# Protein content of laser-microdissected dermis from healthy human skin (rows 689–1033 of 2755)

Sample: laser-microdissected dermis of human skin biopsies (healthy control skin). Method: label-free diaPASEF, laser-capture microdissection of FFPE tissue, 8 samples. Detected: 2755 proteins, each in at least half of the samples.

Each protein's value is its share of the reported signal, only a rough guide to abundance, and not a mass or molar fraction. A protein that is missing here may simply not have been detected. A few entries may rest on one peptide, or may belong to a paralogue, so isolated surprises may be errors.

rank,gene,description,share (%)
689,NIBAN2,Protein Niban 2,0.016
690,RPL8,Large ribosomal subunit protein uL2,0.016
691,CORO1B,Coronin-1B,0.016
692,RPLP2,Large ribosomal subunit protein P2,0.016
693,SNRPGP15,Putative small nuclear ribonucleoprotein G-like protein 15,0.016
694,UBE2V2,Ubiquitin-conjugating enzyme E2 variant 2,0.016
695,THBS1,Thrombospondin-1,0.016
696,DDAH2,Putative hydrolase DDAH2,0.016
697,ECHS1,"Enoyl-CoA hydratase, mitochondrial",0.016
698,FH,"Fumarate hydratase, mitochondrial",0.016
699,API5,Apoptosis inhibitor 5,0.016
700,RPS7,Small ribosomal subunit protein eS7,0.016
701,SNX5,Sorting nexin-5,0.016
702,CORO1A,Coronin-1A,0.016
703,UTRN,Utrophin,0.016
704,DBN1,Drebrin,0.015
705,IGLL5,Immunoglobulin lambda-like polypeptide 5,0.015
706,ATP6V1B2,"V-type proton ATPase subunit B, brain isoform",0.015
707,VDAC2,Non-selective voltage-gated ion channel VDAC2,0.015
708,CTSD,Cathepsin D,0.015
709,DDX3X,ATP-dependent RNA helicase DDX3X,0.015
710,ARPC5,Actin-related protein 2/3 complex subunit 5,0.015
711,MRPS6,Small ribosomal subunit protein bS6m,0.015
712,TAF15,TATA-binding protein-associated factor 2N,0.015
713,RAB14,Ras-related protein Rab-14,0.015
714,TSPO,Translocator protein,0.015
715,RPL35A,Large ribosomal subunit protein eL33,0.015
716,SSBP1,"Single-stranded DNA-binding protein, mitochondrial",0.015
717,IL17D,Interleukin-17D,0.015
718,CCT2,T-complex protein 1 subunit beta,0.015
719,SYNPO2,Synaptopodin-2,0.015
720,ATL3,Atlastin-3,0.015
721,SNTB2,Beta-2-syntrophin,0.015
722,NEDD8,Ubiquitin-like protein NEDD8,0.015
723,GNG12,Guanine nucleotide-binding protein G(I)/G(S)/G(O) subunit gamma-12,0.015
724,RRAS,Ras-related protein R-Ras,0.015
725,TMED9,Transmembrane emp24 domain-containing protein 9,0.015
726,HNRNPUL2,Heterogeneous nuclear ribonucleoprotein U-like protein 2,0.015
727,CKAP4,Cytoskeleton-associated protein 4,0.015
728,PSMC3,26S proteasome regulatory subunit 6A,0.015
729,ATP2B4,Plasma membrane calcium-transporting ATPase 4,0.015
730,SH3BGRL3,SH3 domain-binding glutamic acid-rich-like protein 3,0.015
731,TRIM29,Tripartite motif-containing protein 29,0.015
732,TMPO,"Lamina-associated polypeptide 2, isoform alpha",0.015
733,EPPK1,Epiplakin,0.015
734,ILF3,Interleukin enhancer-binding factor 3,0.015
735,RPL11,Large ribosomal subunit protein uL5,0.015
736,RPL3,Large ribosomal subunit protein uL3,0.015
737,CAPNS1,Calpain small subunit 1,0.015
738,NME2,Nucleoside diphosphate kinase B,0.015
739,COPB1,Coatomer subunit beta,0.015
740,PAFAH1B2,Platelet-activating factor acetylhydrolase IB subunit alpha2,0.014
741,CLIC2,Chloride intracellular channel protein 2,0.014
742,H6PD,GDH/6PGL endoplasmic bifunctional protein,0.014
743,NCOR1,Nuclear receptor corepressor 1,0.014
744,FERMT2,Fermitin family homolog 2,0.014
745,EIF3A,Eukaryotic translation initiation factor 3 subunit A,0.014
746,PGRMC2,Membrane-associated progesterone receptor component 2,0.014
747,RPS19,Small ribosomal subunit protein eS19,0.014
748,ALDH3A1,"Aldehyde dehydrogenase, dimeric NADP-preferring",0.014
749,ABHD12,Lysophosphatidylserine lipase ABHD12,0.014
750,PSME2,Proteasome activator complex subunit 2,0.014
751,OLA1,Obg-like ATPase 1,0.014
752,CRYAB,Alpha-crystallin B chain,0.014
753,PSMC1,26S proteasome regulatory subunit 4,0.014
754,PSMC2,26S proteasome regulatory subunit 7,0.014
755,SBDS,Ribosome maturation protein SBDS,0.014
756,SDHA,"Succinate dehydrogenase [ubiquinone] flavoprotein subunit, mitochondrial",0.014
757,AKR1B1,Aldo-keto reductase family 1 member B1,0.014
758,PABPN1,Polyadenylate-binding protein 2,0.014
759,VPS4B,Vacuolar protein sorting-associated protein 4B,0.014
760,COL6A6,Collagen alpha-6(VI) chain,0.014
761,RUVBL1,RuvB-like 1,0.014
762,TSN,Translin,0.014
763,GNA11,Guanine nucleotide-binding protein subunit alpha-11,0.014
764,SSB,Lupus La protein,0.014
765,ZC3H4,Zinc finger CCCH domain-containing protein 4,0.014
766,LEMD2,LEM domain-containing protein 2,0.014
767,USP5,Ubiquitin carboxyl-terminal hydrolase 5,0.014
768,RPS24,Small ribosomal subunit protein eS24,0.014
769,PSMB8,Proteasome subunit beta type-8,0.014
770,NDUFS1,"NADH-ubiquinone oxidoreductase 75 kDa subunit, mitochondrial",0.014
771,AP2B1,AP-2 complex subunit beta,0.014
772,TMX4,Thioredoxin-related transmembrane protein 4,0.014
773,DNPEP,Aspartyl aminopeptidase,0.014
774,HLA-DPB1,"HLA class II histocompatibility antigen, DP beta 1 chain",0.014
775,PGD,"6-phosphogluconate dehydrogenase, decarboxylating",0.014
776,IGKV3D-20,Immunoglobulin kappa variable 3D-20,0.014
777,TMEM119,Transmembrane protein 119,0.014
778,RAD23B,UV excision repair protein RAD23 homolog B,0.014
779,PDCD6IP,Programmed cell death 6-interacting protein,0.014
780,CYBRD1,Plasma membrane ascorbate-dependent reductase CYBRD1,0.014
781,PTGDS,Prostaglandin-H2 D-isomerase,0.014
782,ACTR1B,Beta-centractin,0.014
783,VARS1,Valine--tRNA ligase,0.014
784,SH3BGRL,Adapter SH3BGRL,0.014
785,NDRG1,Protein NDRG1,0.014
786,CCDC61,Centrosomal protein CCDC61,0.014
787,RPS10,Small ribosomal subunit protein eS10,0.014
788,ECI1,"Enoyl-CoA delta isomerase 1, mitochondrial",0.014
789,CPNE1,Copine-1,0.014
790,MYO1B,Unconventional myosin-Ib,0.014
791,C1QBP,"Complement component 1 Q subcomponent-binding protein, mitochondrial",0.014
792,TUBA1B,Tubulin alpha-1B chain,0.014
793,STOML2,"Stomatin-like protein 2, mitochondrial",0.013
794,RPS4X,"Small ribosomal subunit protein eS4, X isoform",0.013
795,MARCKS,Myristoylated alanine-rich C-kinase substrate,0.013
796,CPZ,Carboxypeptidase Z,0.013
797,ATP6V1E1,V-type proton ATPase subunit E 1,0.013
798,ACAA2,"3-ketoacyl-CoA thiolase, mitochondrial",0.013
799,PSMA6,Proteasome subunit alpha type-6,0.013
800,PALLD,Palladin,0.013
801,CSTA,Cystatin-A,0.013
802,PSMD3,26S proteasome non-ATPase regulatory subunit 3,0.013
803,RPS28,Small ribosomal subunit protein eS28,0.013
804,FDPS,Farnesyl pyrophosphate synthase,0.013
805,LRRC47,Leucine-rich repeat-containing protein 47,0.013
806,DPT,Dermatopontin,0.013
807,MMP2,72 kDa type IV collagenase,0.013
808,CYB5R1,NADH-cytochrome b5 reductase 1,0.013
809,PDIA4,Protein disulfide-isomerase A4,0.013
810,IMMT,MICOS complex subunit MIC60,0.013
811,GALK1,Galactokinase,0.013
812,GGT5,Glutathione hydrolase 5 proenzyme,0.013
813,RALA,Ras-related protein Ral-A,0.013
814,SDHB,"Succinate dehydrogenase [ubiquinone] iron-sulfur subunit, mitochondrial",0.013
815,GORASP2,Golgi reassembly-stacking protein 2,0.013
816,RTCB,RNA-splicing ligase RtcB homolog,0.013
817,PFKP,"ATP-dependent 6-phosphofructokinase, platelet type",0.013
818,PSMD5,26S proteasome non-ATPase regulatory subunit 5,0.013
819,DGKQ,Diacylglycerol kinase theta,0.013
820,EIF4A3,Eukaryotic initiation factor 4A-III,0.013
821,PSMA2,Proteasome subunit alpha type-2,0.013
822,HNRNPDL,Heterogeneous nuclear ribonucleoprotein D-like,0.013
823,MGST2,Microsomal glutathione S-transferase 2,0.013
824,DERA,Deoxyribose-phosphate aldolase,0.013
825,COPB2,Coatomer subunit beta',0.013
826,U2AF2,Splicing factor U2AF 65 kDa subunit,0.013
827,GSTK1,Glutathione S-transferase kappa 1,0.013
828,SRM,Spermidine synthase,0.013
829,LAMP2,Lysosome-associated membrane glycoprotein 2,0.013
830,JCHAIN,Immunoglobulin J chain,0.013
831,TAX1BP3,Tax1-binding protein 3,0.013
832,UBE2V1,Ubiquitin-conjugating enzyme E2 variant 1,0.013
833,UQCRC1,"Cytochrome b-c1 complex subunit 1, mitochondrial",0.013
834,KRT75,"Keratin, type II cytoskeletal 75",0.013
835,RPL27,Large ribosomal subunit protein eL27,0.013
836,UQCRC2,"Cytochrome b-c1 complex subunit 2, mitochondrial",0.013
837,ATP5ME,"ATP synthase F(0) complex subunit e, mitochondrial",0.013
838,NSFL1C,NSFL1 cofactor p47,0.013
839,CD81,CD81 antigen,0.013
840,MAOB,Amine oxidase [flavin-containing] B,0.013
841,PDHB,"Pyruvate dehydrogenase E1 component subunit beta, mitochondrial",0.013
842,RPL9,Large ribosomal subunit protein uL6,0.013
843,WARS1,"Tryptophan--tRNA ligase, cytoplasmic",0.013
844,PKP3,Plakophilin-3,0.013
845,ATP2A2,Sarcoplasmic/endoplasmic reticulum calcium ATPase 2,0.013
846,CAD,Multifunctional protein CAD,0.013
847,CNN3,Calponin-3,0.013
848,MLEC,Malectin,0.013
849,HARS1,"Histidine--tRNA ligase, cytoplasmic",0.013
850,MAT2A,S-adenosylmethionine synthase isoform type-2,0.013
851,GATD3B,,0.013
852,CTNND1,Catenin delta-1,0.013
853,AARS1,"Alanine--tRNA ligase, cytoplasmic",0.013
854,AKAP12,A-kinase anchor protein 12,0.013
855,ARHGDIB,Rho GDP-dissociation inhibitor 2,0.013
856,DAD1,Dolichyl-diphosphooligosaccharide--protein glycosyltransferase subunit DAD1,0.012
857,GBE1,"1,4-alpha-glucan-branching enzyme",0.012
858,EZR,Ezrin,0.012
859,NDUFB4,NADH dehydrogenase [ubiquinone] 1 beta subcomplex subunit 4,0.012
860,CD109,CD109 antigen,0.012
861,RPL28,Large ribosomal subunit protein eL28,0.012
862,HDGF,Hepatoma-derived growth factor,0.012
863,PRKACA,cAMP-dependent protein kinase catalytic subunit alpha,0.012
864,NIT2,Omega-amidase NIT2,0.012
865,APOD,Apolipoprotein D,0.012
866,PTGIS,Prostacyclin synthase,0.012
867,PFKL,"ATP-dependent 6-phosphofructokinase, liver type",0.012
868,SH3GL1,Endophilin-A2,0.012
869,PAFAH1B1,Platelet-activating factor acetylhydrolase IB subunit beta,0.012
870,DCLK1,Serine/threonine-protein kinase DCLK1,0.012
871,ACP1,Low molecular weight phosphotyrosine protein phosphatase,0.012
872,ANK2,Ankyrin-2,0.012
873,PYCARD,Apoptosis-associated speck-like protein containing a CARD,0.012
874,SUCLG2,"Succinate--CoA ligase [GDP-forming] subunit beta, mitochondrial",0.012
875,RPL13A,Large ribosomal subunit protein uL13,0.012
876,TPPP3,Tubulin polymerization-promoting protein family member 3,0.012
877,SET,Protein SET,0.012
878,SERPINF2,Alpha-2-antiplasmin,0.012
879,AKR7A2,Aflatoxin B1 aldehyde reductase member 2,0.012
880,NDUFA13,NADH dehydrogenase [ubiquinone] 1 alpha subcomplex subunit 13,0.012
881,MAPK3,Mitogen-activated protein kinase 3,0.012
882,PSMA3,Proteasome subunit alpha type-3,0.012
883,GDI1,Rab GDP dissociation inhibitor alpha,0.012
884,MOB1A,MOB kinase activator 1A,0.012
885,C4B,Complement C4-B,0.012
886,TPD52L2,Tumor protein D54,0.012
887,GSTM2,Glutathione S-transferase Mu 2,0.012
888,EIF3M,Eukaryotic translation initiation factor 3 subunit M,0.012
889,PPP3CA,Protein phosphatase 3 catalytic subunit alpha,0.012
890,BASP1,Brain acid soluble protein 1,0.012
891,MOGS,Mannosyl-oligosaccharide glucosidase,0.012
892,USP14,Ubiquitin carboxyl-terminal hydrolase 14,0.012
893,LANCL1,Glutathione S-transferase LANCL1,0.012
894,DDB1,DNA damage-binding protein 1,0.012
895,SNRPD1,Small nuclear ribonucleoprotein Sm D1,0.012
896,RPN2,Dolichyl-diphosphooligosaccharide--protein glycosyltransferase subunit 2,0.012
897,NPEPPS,Puromycin-sensitive aminopeptidase,0.012
898,PRKAR2A,cAMP-dependent protein kinase type II-alpha regulatory subunit,0.012
899,CAV2,Caveolin-2,0.012
900,SLMAP,Sarcolemmal membrane-associated protein,0.012
901,ANK3,Ankyrin-3,0.012
902,ATP1B1,Sodium/potassium-transporting ATPase subunit beta-1,0.012
903,RPS5,Small ribosomal subunit protein uS7,0.012
904,SEC23A,Protein transport protein Sec23A,0.012
905,PSMB4,Proteasome subunit beta type-4,0.012
906,SF3B3,Splicing factor 3B subunit 3,0.012
907,RPL17,Large ribosomal subunit protein uL22,0.012
908,ACOT9,"Acyl-coenzyme A thioesterase 9, mitochondrial",0.012
909,ITGA6,Integrin alpha-6,0.012
910,TNKS1BP1,182 kDa tankyrase-1-binding protein,0.012
911,NAMPT,Nicotinamide phosphoribosyltransferase,0.012
912,ABHD14B,Putative protein-lysine deacylase ABHD14B,0.012
913,RUVBL2,RuvB-like 2,0.012
914,TMT1A,Thiol S-methyltransferase TMT1A,0.012
915,COL17A1,Collagen alpha-1(XVII) chain,0.012
916,NARS1,"Asparagine--tRNA ligase, cytoplasmic",0.012
917,SORBS3,Vinexin,0.012
918,FERMT3,Fermitin family homolog 3,0.012
919,AHSG,Alpha-2-HS-glycoprotein,0.012
920,SNRPD2,Small nuclear ribonucleoprotein Sm D2,0.012
921,ST13,Hsc70-interacting protein,0.012
922,PTK7,Inactive tyrosine-protein kinase 7,0.011
923,GIMAP4,GTPase IMAP family member 4,0.011
924,PSMA5,Proteasome subunit alpha type-5,0.011
925,MAP1B,Microtubule-associated protein 1B,0.011
926,SQOR,"Sulfide:quinone oxidoreductase, mitochondrial",0.011
927,PDHA1,"Pyruvate dehydrogenase E1 component subunit alpha, somatic form, mitochondrial",0.011
928,ASPN,Asporin,0.011
929,DYNC1I2,Cytoplasmic dynein 1 intermediate chain 2,0.011
930,NUCB1,Nucleobindin-1,0.011
931,NOP58,Nucleolar protein 58,0.011
932,SF3B1,Splicing factor 3B subunit 1,0.011
933,ANGPTL2,Angiopoietin-related protein 2,0.011
934,SURF4,Surfeit locus protein 4,0.011
935,FKBP2,Peptidyl-prolyl cis-trans isomerase FKBP2,0.011
936,EHBP1L1,EH domain-binding protein 1-like protein 1,0.011
937,ARF4,ADP-ribosylation factor 4,0.011
938,SORBS2,Sorbin and SH3 domain-containing protein 2,0.011
939,ERP44,Endoplasmic reticulum resident protein 44,0.011
940,COMT,Catechol O-methyltransferase,0.011
941,ADD1,Alpha-adducin,0.011
942,LMCD1,LIM and cysteine-rich domains protein 1,0.011
943,COX4I1,"Cytochrome c oxidase subunit 4 isoform 1, mitochondrial",0.011
944,SF3B2,Splicing factor 3B subunit 2,0.011
945,RHOG,Rho-related GTP-binding protein RhoG,0.011
946,CTTN,Src substrate cortactin,0.011
947,MNDA,Myeloid cell nuclear differentiation antigen,0.011
948,GNAI1,Guanine nucleotide-binding protein G(i) subunit alpha-1,0.011
949,PARVA,Alpha-parvin,0.011
950,AP2A1,AP-2 complex subunit alpha-1,0.011
951,RPL23,Large ribosomal subunit protein uL14,0.011
952,ALDOC,Fructose-bisphosphate aldolase C,0.011
953,DCTN2,Dynactin subunit 2,0.011
954,EHD1,EH domain-containing protein 1,0.011
955,SUN1,SUN domain-containing protein 1,0.011
956,GSR,"Glutathione reductase, mitochondrial",0.011
957,CMPK1,UMP-CMP kinase,0.011
958,TMOD3,Tropomodulin-3,0.011
959,HNRNPL,Heterogeneous nuclear ribonucleoprotein L,0.011
960,CNP,"2',3'-cyclic-nucleotide 3'-phosphodiesterase",0.011
961,ATP5PD,"ATP synthase peripheral stalk subunit d, mitochondrial",0.011
962,GNAS,Guanine nucleotide-binding protein G(s) subunit alpha isoforms XLas,0.011
963,ATP5F1D,"ATP synthase F(1) complex subunit delta, mitochondrial",0.011
964,NAP1L1,Nucleosome assembly protein 1-like 1,0.011
965,ITIH4,Inter-alpha-trypsin inhibitor heavy chain H4,0.011
966,CPNE3,Copine-3,0.011
967,RPL26,Large ribosomal subunit protein uL24,0.011
968,ABI1,Abl interactor 1,0.011
969,SNX9,Sorting nexin-9,0.011
970,PRKCSH,Glucosidase 2 subunit beta,0.011
971,IGLV1-47,Immunoglobulin lambda variable 1-47,0.011
972,CD34,Hematopoietic progenitor cell antigen CD34,0.011
973,ITGA7,Integrin alpha-7,0.011
974,HNRNPH3,Heterogeneous nuclear ribonucleoprotein H3,0.011
975,SUMF2,Inactive C-alpha-formylglycine-generating enzyme 2,0.011
976,DSC1,Desmocollin-1,0.011
977,OXSR1,Serine/threonine-protein kinase OSR1,0.011
978,SNX1,Sorting nexin-1,0.011
979,DCTN1,Dynactin subunit 1,0.011
980,PSMB3,Proteasome subunit beta type-3,0.011
981,EIF2S1,Eukaryotic translation initiation factor 2 subunit 1,0.011
982,RAB5B,Ras-related protein Rab-5B,0.011
983,ELAVL1,ELAV-like protein 1,0.011
984,CHCHD3,MICOS complex subunit MIC19,0.011
985,RPS20,Small ribosomal subunit protein uS10,0.011
986,SSR4,Translocon-associated protein subunit delta,0.011
987,TJP1,Tight junction protein 1,0.011
988,COX5B,"Cytochrome c oxidase subunit 5B, mitochondrial",0.011
989,RBM14,RNA-binding protein 14,0.011
990,AP2S1,AP-2 complex subunit sigma,0.011
991,MTA2,Metastasis-associated protein MTA2,0.011
992,NDRG2,Protein NDRG2,0.011
993,FBLL1,RNA 2'-O-methyltransferase FBLL1,0.011
994,RAB10,Ras-related protein Rab-10,0.011
995,CCT5,T-complex protein 1 subunit epsilon,0.011
996,DDX1,ATP-dependent RNA helicase DDX1,0.011
997,KRT16,"Keratin, type I cytoskeletal 16",0.011
998,EIF3F,Eukaryotic translation initiation factor 3 subunit F,0.011
999,ATP6V1H,V-type proton ATPase subunit H,0.011
1000,GNAI3,Guanine nucleotide-binding protein G(i) subunit alpha-3,0.011
1001,SUN2,SUN domain-containing protein 2,0.01
1002,UGDH,UDP-glucose 6-dehydrogenase,0.01
1003,SERPIND1,Heparin cofactor 2,0.01
1004,KIF5B,Kinesin-1 heavy chain,0.01
1005,PDXK,Pyridoxal kinase,0.01
1006,ACADS,"Short-chain specific acyl-CoA dehydrogenase, mitochondrial",0.01
1007,SKP1,S-phase kinase-associated protein 1,0.01
1008,CTNNA1,Catenin alpha-1,0.01
1009,SARS1,"Serine--tRNA ligase, cytoplasmic",0.01
1010,STX7,Syntaxin-7,0.01
1011,MTHFD1,"C-1-tetrahydrofolate synthase, cytoplasmic",0.01
1012,COX6C,Cytochrome c oxidase subunit 6C,0.01
1013,LGALS3BP,Galectin-3-binding protein,0.01
1014,A1BG,Alpha-1B-glycoprotein,0.01
1015,LAMA3,Laminin subunit alpha-3,0.01
1016,CCT4,T-complex protein 1 subunit delta,0.01
1017,MYO1D,Unconventional myosin-Id,0.01
1018,ARL8B,ADP-ribosylation factor-like protein 8B,0.01
1019,ALDH6A1,"Methylmalonate-semialdehyde/malonate-semialdehyde dehydrogenase [acylating], mitochondrial",0.01
1020,MRC2,C-type mannose receptor 2,0.01
1021,ECH1,"Delta(3,5)-Delta(2,4)-dienoyl-CoA isomerase, mitochondrial",0.01
1022,TLN2,Talin-2,0.01
1023,AP2A2,AP-2 complex subunit alpha-2,0.01
1024,SF1,Splicing factor 1,0.01
1025,LMAN1,Protein ERGIC-53,0.01
1026,SNX3,Sorting nexin-3,0.01
1027,GSTM5,Glutathione S-transferase Mu 5,0.01
1028,TXNDC5,Thioredoxin domain-containing protein 5,0.01
1029,EEF1B2,Elongation factor 1-beta,0.01
1030,SEC24C,Protein transport protein Sec24C,0.01
1031,PPP1R12A,Protein phosphatase 1 regulatory subunit 12A,0.01
1032,LAMC2,Laminin subunit gamma-2,0.01
1033,PPP1R7,Protein phosphatase 1 regulatory subunit 7,0.01